Soluble metabolites of dry lentil (Lens culinaris cv. Anicia) seeds

Dry seeds of the French lentil cultivar Anicia were ground in liquid nitrogen, freeze-dried and extracted in cold water, acetonitrile and isopropanol. The extracts were methoximated and silylated, then analysed by gas chromatography–mass spectrometry, which captures small compounds such as sugars, organic acids, amino acids and sterols. These dry seeds are the starting point for a study of germination sensu stricto, the phase from water uptake to radicle protrusion.

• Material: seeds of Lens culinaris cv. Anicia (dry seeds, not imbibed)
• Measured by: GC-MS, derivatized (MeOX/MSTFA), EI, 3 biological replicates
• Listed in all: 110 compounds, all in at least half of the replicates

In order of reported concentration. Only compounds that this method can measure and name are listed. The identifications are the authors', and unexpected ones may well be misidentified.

Rank	Name
1	Stachyose
2	Sucrose
3	Ciceritol
4	Citric acid
5	Phosphate
6	Galactopinitol A
7	Galactinol
8	Raffinose
9	Digalactosylglycerol
10	Malic acid
11	beta-Sitosterol
12	Asparagine
13	Catechin
14	Galactopinitol B
15	myo-Inositol
16	Pinitol
17	Glutamic acid
18	Galactonic acid
19	Arginine
20	Fagopyritol A1
21	Gluconic acid
22	Fructose
23	Glycerol
24	Itaconic acid
25	Arbutin
26	Stigmasterol
27	Aspartic acid
28	Melibiose
29	Sorbitol
30	Glucose
31	myo-Inositol 1-phosphate
32	Campesterol
33	Glycine
34	Galactose
35	Alanine
36	Malonic acid
37	Linoleic acid
38	Glycerol 3-phosphate
39	Phenylalanine
40	Threonic acid
41	Succinic acid
42	Valine
43	Nicotinic acid
44	gamma-Tocopherol
45	Epicatechin
46	Arabitol
47	Tyrosine
48	Lysine
49	D-chiro-Inositol
50	Ribonic acid
51	Glyceric acid
52	Threonine
53	Mannitol
54	2-Oxoglutaric acid
55	Citramalic acid
56	Fagopyritol B2
57	Ethanolamine
58	alpha-Tocopherol
59	Leucine
60	Glucaric acid
61	Isoleucine
62	Fumaric acid
63	Pyruvic acid
64	Serine
65	GABA
66	Erythronic acid
67	Methionine
68	MG 16:0
69	Arabinose
70	Galactosylglycerol
71	Tryptophan
72	cis-Aconitic acid
73	Erythritol
74	Mannose
75	Tartaric acid
76	Fagopyritol B1
77	Inositol
78	Ribose
79	alpha-Linolenic acid
80	Epigallocatechin
81	Ascorbic acid
82	trans-Ferulic acid
83	Oxalic acid
84	Xylose
85	Glutamine
86	Pantothenic acid
87	Fagopyritol A2
88	Glycosylsalicylic acid
89	Threitol
90	Galactaric acid
91	Pentonic acid
92	2-Hydroxyglutaric acid
93	Threonic acid lactone
94	Homoserine
95	Dehydroascorbic acid
96	O-Acetylserine
97	Quercetin
98	Lyxonic acid
99	N-Formylaspartic acid
100	Catechin glucoside
101	Inositol phosphoglycerol
102	Maltose
103	Pentitol
104	Hexonic acid
105	Ethyl glucopyranoside
106	3-Phosphoglyceric acid
107	Proline
108	O-Methylinositol
109	Fructose 6-phosphate
110	Glucose 6-phosphate

Stachyose and sucrose lead the list, joined by galactosyl cyclitols such as ciceritol, galactopinitols and galactinol, and by raffinose. These soluble sugars are characteristic of legume seeds, where they support desiccation tolerance and provide readily used carbon early in germination. Storage proteins, starch and most lipids are not captured by this extraction and derivatization.